# prm-1 – Protein arginine N-methyltransferase 1 in Neurospora crassa

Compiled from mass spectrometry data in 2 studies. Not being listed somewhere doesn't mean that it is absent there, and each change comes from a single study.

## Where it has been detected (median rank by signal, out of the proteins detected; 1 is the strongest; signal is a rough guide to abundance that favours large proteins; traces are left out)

- mycelium	#460 of 3600 (1 study)
- cultured cells	#490 of 3600 (1 study)
- conidia	#530 of 3600 (1 study)